## ybhP (Uncharacterized protein YbhP), Escherichia coli [P0AAW1]

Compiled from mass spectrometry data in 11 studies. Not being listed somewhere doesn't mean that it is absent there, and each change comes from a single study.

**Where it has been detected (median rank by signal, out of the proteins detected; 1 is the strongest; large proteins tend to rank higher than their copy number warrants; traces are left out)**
  cultured cells	no. 1300 of 2500 (7 studies, 1000 to 2000)
  biofilm	no. 1600 of 2400 (1 study)

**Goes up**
  early stationary phase vs exponential phase — Escherichia coli K-12 DH5α cells grown in M9LB medium — 1.4-fold (n=3)

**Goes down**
  editing-deficient IleRS vs wild-type IleRS, both with clpB deletion and valine added — Escherichia coli K-12 cells — 1.7-fold (n=4)
  norvaline added vs no addition, editing-deficient IleRS with clpB deletion — Escherichia coli K-12 cells — 1.5-fold (n=4)
  norvaline added vs no addition, editing-deficient IleRS — Escherichia coli K-12 cells — 1.7-fold (n=4)
  exponential phase vs lag phase — Escherichia coli K-12 DH5α cells grown in M9LB medium — 1.5-fold (n=3)
  hfq deletion vs wild type — Escherichia coli K-12 MG1655 cells grown in Gutnick minimal medium and nitrogen-starved for 24 h — 1.7-fold (n=3)
  glucose plus casamino acids vs glucose only, wild type — Escherichia coli BW25113 cells grown in M9 minimal medium — quantified only in WT glucose (n=3)
  glucose plus casamino acids vs glucose only, argR deletion — Escherichia coli BW25113 cells grown in M9 minimal medium — quantified only in argR glucose (n=3)